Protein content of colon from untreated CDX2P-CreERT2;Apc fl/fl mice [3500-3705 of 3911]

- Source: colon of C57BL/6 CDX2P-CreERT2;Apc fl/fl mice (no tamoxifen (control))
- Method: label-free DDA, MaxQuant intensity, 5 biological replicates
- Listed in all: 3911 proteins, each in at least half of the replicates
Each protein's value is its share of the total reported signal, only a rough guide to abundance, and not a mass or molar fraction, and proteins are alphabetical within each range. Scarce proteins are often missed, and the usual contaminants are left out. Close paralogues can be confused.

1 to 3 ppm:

| Gene name | Protein |
| --- | --- |
| Abcb8 | Mitochondrial potassium channel ATP-binding subunit |
| Abhd10 | Palmitoyl-protein thioesterase ABHD10, mitochondrial |
| Ablim1 | Actin-binding LIM protein 1 |
| Acp3 | Prostatic acid phosphatase |
| Adamdec1 | ADAM DEC1 |
| Ahctf1 | Protein ELYS |
| Alg2 | Alpha-1,3/1,6-mannosyltransferase ALG2 |
| Arap1 | Arf-GAP with Rho-GAP domain, ANK repeat and PH domain-containing protein 1 |
| Arhgap27 | Rho GTPase-activating protein 27 |
| Arsa | Arylsulfatase A |
| Ascc2 | Activating signal cointegrator 1 complex subunit 2 |
| Atpaf2 | ATP synthase mitochondrial F1 complex assembly factor 2 |
| Bcas2 | Pre-mRNA-splicing factor SPF27 |
| Bcs1l | Mitochondrial chaperone BCS1 |
| Brat1 | Integrator complex assembly factor BRAT1 |
| C1s1 | Complement C1s-1 subcomponent |
| Ca9 | Carbonic anhydrase 9 |
| Casd1 | N-acetylneuraminate (7)9-O-acetyltransferase |
| Ccdc90b | Coiled-coil domain-containing protein 90B, mitochondrial |
| Cdk7/Dclk3 | Cyclin-dependent kinase 7 |
| Cdk9 | Cyclin-dependent kinase 9 |
| Cers5 | Ceramide synthase 5 |
| Chuk | Inhibitor of nuclear factor kappa-B kinase subunit alpha |
| Clcc1 | Chloride channel CLIC-like protein 1 |
| Clip1 | CAP-Gly domain-containing linker protein 1 |
| Cnot10 | CCR4-NOT transcription complex subunit 10 |
| Cnot2 | CCR4-NOT transcription complex subunit 2 |
| Cnot7 | CCR4-NOT transcription complex subunit 7 |
| Cog8 | Conserved oligomeric Golgi complex subunit 8 |
| Commd4 | COMM domain-containing protein 4 |
| Cpsf2 | Cleavage and polyadenylation specificity factor subunit 2 |
| Crlf3 | Cytokine receptor-like factor 3 |
| Ctr9 | RNA polymerase-associated protein CTR9 homolog |
| Daglb | Diacylglycerol lipase-beta |
| Dap | Death-associated protein 1 |
| Diaph2 | Protein diaphanous homolog 2 |
| Dicer1 | Endoribonuclease Dicer |
| Dip2b | Disco-interacting protein 2 homolog B |
| Dmpk | Myotonin-protein kinase |
| Dock10 | Dedicator of cytokinesis protein 10 |
| Dock5 | Dedicator of cytokinesis protein 5 |
| Ece1 | Endothelin-converting enzyme 1 |
| Efr3a | Protein EFR3 homolog A |
| Ehbp1 | EH domain-binding protein 1 |
| Elp3 | Elongator complex protein 3 |
| Esrra | Steroid hormone receptor ERR1 |
| Exoc1 | Exocyst complex component 1 |
| Exog | Nuclease EXOG, mitochondrial |
| Fads1 | Acyl-CoA (8-3)-desaturase |
| Fam3c | Protein FAM3C |
| Fam76b | Protein FAM76B |
| Farp2 | FERM, ARHGEF and pleckstrin domain-containing protein 2 |
| Fcgr3/Fcgr2 | Low affinity immunoglobulin gamma Fc region receptor III |
| Fip1l1 | Pre-mRNA 3'-end-processing factor FIP1 |
| Flad1 | FAD synthase |
| Fmo1 | Flavin-containing monooxygenase 1 |
| Foxp1 | Forkhead box protein P1 |
| Fto | Alpha-ketoglutarate-dependent dioxygenase FTO |
| Galnt2 | Polypeptide N-acetylgalactosaminyltransferase 2 |
| Gnl3 | Guanine nucleotide-binding protein-like 3 |
| Golga4 | Golgin subfamily A member 4 |
| Grsf1 | G-rich sequence factor 1 |
| Grwd1 | Glutamate-rich WD repeat-containing protein 1 |
| Gsdmc3 | Gasdermin-C3 |
| Gstm6 | Glutathione S-transferase Mu 6 |
| Gtf2e2 | General transcription factor IIE subunit 2 |
| Gucy1a1 | Guanylate cyclase soluble subunit alpha-1 |
| Hbs1l | HBS1-like protein |
| Heatr6 | HEAT repeat-containing protein 6 |
| Hk3 | Hexokinase-3 |
| Hmg20a | High mobility group protein 20A |
| Htatip2 | Protein HTATIP2 |
| Icam1 | Intercellular adhesion molecule 1 |
| Ifit2 | Interferon-induced protein with tetratricopeptide repeats 2 |
| Igfbp7 | Insulin-like growth factor-binding protein 7 |
| Il18 | Interleukin-18 |
| Inf2 | Inverted formin-2 |
| Inppl1 | Phosphatidylinositol 3,4,5-trisphosphate 5-phosphatase 2 |
| Ints1 | Integrator complex subunit 1 |
| Ints9 | Integrator complex subunit 9 |
| Ipo8 | Importin-8 |
| Irf4 | Interferon regulatory factor 4 |
| Itgb3 | Integrin beta-3 |
| Kcmf1 | E3 ubiquitin-protein ligase KCMF1 |
| Kdm3b | Lysine-specific demethylase 3B |
| Kif11 | Kinesin-like protein KIF11 |
| Lactb | Serine beta-lactamase-like protein LACTB, mitochondrial |
| Lemd3 | Inner nuclear membrane protein Man1 |
| Lpar1 | Lysophosphatidic acid receptor 1 |
| Ltn1 | E3 ubiquitin-protein ligase listerin |
| Ly75 | Lymphocyte antigen 75 |
| Mars2 | Methionine--tRNA ligase, mitochondrial |
| Mbp | Myelin basic protein |
| Mcmbp | Mini-chromosome maintenance complex-binding protein |
| Mep1a | Meprin A subunit alpha |
| Mfap1b/Mfap1a | Microfibrillar-associated protein 1B |
| Mgat1 | Alpha-1,3-mannosyl-glycoprotein 2-beta-N-acetylglucosaminyltransferase |
| Morc3 | MORC family CW-type zinc finger protein 3 |
| Mrpl1 | Large ribosomal subunit protein uL1m |
| Myzap | Myocardial zonula adherens protein |
| Naip2 | Baculoviral IAP repeat-containing protein 1b |
| Ncf1 | Neutrophil cytosol factor 1 |
| Ngb | Neuroglobin |
| Nhlrc3 | NHL repeat-containing protein 3 |
| Nid2 | Nidogen-2 |
| Noc4l | Nucleolar complex protein 4 homolog |
| Nol11 | Nucleolar protein 11 |
| Nol6 | Nucleolar protein 6 |
| Nup58 | Nucleoporin p58/p45 |
| Nxn | Nucleoredoxin |
| Oasl1 | 2'-5'-oligoadenylate synthase-like protein 1 |
| Obscn | Obscurin |
| Oga | Protein O-GlcNAcase |
| Osbpl10/Osbpl11 | Oxysterol-binding protein-related protein 10 |
| P03987 | Ig gamma-3 chain C region |
| P4ha1 | Prolyl 4-hydroxylase subunit alpha-1 |
| Pak4 | Serine/threonine-protein kinase PAK 4 |
| Pbrm1 | Protein polybromo-1 |
| Pcid2 | PCI domain-containing protein 2 |
| Pdk1 | [Pyruvate dehydrogenase (acetyl-transferring)] kinase isozyme 1, mitochondrial |
| Pex11b | Peroxisomal membrane protein 11B |
| Pex16 | Peroxisomal membrane protein PEX16 |
| Pgap1 | GPI inositol-deacylase |
| Pgm2l1 | Glucose 1,6-bisphosphate synthase |
| Pik3c3 | Phosphatidylinositol 3-kinase catalytic subunit type 3 |
| Pik3r1 | Phosphatidylinositol 3-kinase regulatory subunit alpha |
| Pik3r4 | Phosphoinositide 3-kinase regulatory subunit 4 |
| Pla2g4c | Cytosolic phospholipase A2 gamma |
| Pnpla6 | Patatin-like phospholipase domain-containing protein 6 |
| Pold1 | DNA polymerase delta catalytic subunit |
| Ppie | Peptidyl-prolyl cis-trans isomerase E |
| Ppil2 | RING-type E3 ubiquitin-protein ligase PPIL2 |
| Ppil3 | Peptidyl-prolyl cis-trans isomerase-like 3 |
| Ppm1f | Protein phosphatase 1F |
| Ppp1r10 | Serine/threonine-protein phosphatase 1 regulatory subunit 10 |
| Ppp4r1 | Serine/threonine-protein phosphatase 4 regulatory subunit 1 |
| Prim2 | DNA primase large subunit |
| Prkci | Protein kinase C iota type |
| Prkd2 | Serine/threonine-protein kinase D2 |
| Procr | Endothelial protein C receptor |
| Prom1 | Prominin-1 |
| Prxl2b | Prostamide/prostaglandin F synthase |
| Ptk6 | Protein-tyrosine kinase 6 |
| Ptpmt1 | Phosphatidylglycerophosphatase and protein-tyrosine phosphatase 1 |
| Pvalb | Parvalbumin alpha |
| Pxk | PX domain-containing protein kinase-like protein |
| Qrich1 | Transcriptional regulator QRICH1 |
| Rab3gap1 | Rab3 GTPase-activating protein catalytic subunit |
| Rbm28 | RNA-binding protein 28 |
| Retreg3 | Reticulophagy regulator 3 |
| Rfc1 | Replication factor C subunit 1 |
| Rfc2 | Replication factor C subunit 2 |
| Rictor | Rapamycin-insensitive companion of mTOR |
| Riox2 | Ribosomal oxygenase 2 |
| Rpf2 | Ribosome production factor 2 homolog |
| Rpp25l | Ribonuclease P protein subunit p25-like protein |
| Rraga | Ras-related GTP-binding protein A |
| Rrp12 | RRP12-like protein |
| Rtf2 | Replication termination factor 2 |
| Scrn1 | Secernin-1 |
| Sdc1 | Syndecan-1 |
| Sdsl | Serine dehydratase-like |
| Selenoh | Selenoprotein H |
| Sestd1 | SEC14 domain and spectrin repeat-containing protein 1 |
| Sgce | Epsilon-sarcoglycan |
| Slc27a1 | Long-chain fatty acid transport protein 1 |
| Slfn5 | Schlafen family member 5 |
| Smarcad1 | SWI/SNF-related matrix-associated actin-dependent regulator of chromatin subfamily A containing DEAD/H box 1 |
| Smchd1 | Structural maintenance of chromosomes flexible hinge domain-containing protein 1 |
| Smg1 | Serine/threonine-protein kinase SMG1 |
| Smpd4 | Sphingomyelin phosphodiesterase 4 |
| Sntb1 | Beta-1-syntrophin |
| Sqle | Squalene monooxygenase |
| Ssu72 | RNA polymerase II subunit A C-terminal domain phosphatase SSU72 |
| Stat5a/Stat5b | Signal transducer and activator of transcription 5A |
| Stx18 | Syntaxin-18 |
| Svs3a | Seminal vesicle secretory protein 3A |
| Synj1 | Synaptojanin-1 |
| Tbc1d17 | TBC1 domain family member 17 |
| Tbc1d8b | TBC1 domain family member 8B |
| Tdrd3 | Tudor domain-containing protein 3 |
| Thbd | Thrombomodulin |
| Tmem176b | Transmembrane protein 176B |
| Tmtc3 | Protein O-mannosyl-transferase TMTC3 |
| Toe1 | Target of EGR1 protein 1 |
| Trabd | TraB domain-containing protein |
| Trim33 | E3 ubiquitin-protein ligase TRIM33 |
| Tsr1 | Pre-rRNA-processing protein TSR1 homolog |
| Ttc1 | Tetratricopeptide repeat protein 1 |
| Txndc9 | Thioredoxin domain-containing protein 9 |
| Ube2j1 | Ubiquitin-conjugating enzyme E2 J1 |
| Ube3a | Ubiquitin-protein ligase E3A |
| Ubxn7 | UBX domain-containing protein 7 |
| Ufsp2 | Ufm1-specific protease 2 |
| Uprt | Uracil phosphoribosyltransferase homolog |
| Urah | 5-hydroxyisourate hydrolase |
| Utp14a | U3 small nucleolar RNA-associated protein 14 homolog A |
| Utp20 | Small subunit processome component 20 homolog |
| Vps26c | Vacuolar protein sorting-associated protein 26C |
| Vps41 | Vacuolar protein sorting-associated protein 41 homolog |
| Vps50 | Syndetin |
| Wdr26 | WD repeat-containing protein 26 |
| Xaf1 | XIAP-associated factor 1 |
| Xpot | Exportin-T |
| Znf622 | Cytoplasmic 60S subunit biogenesis factor ZNF622 |
| Zw10 | Centromere/kinetochore protein zw10 homolog |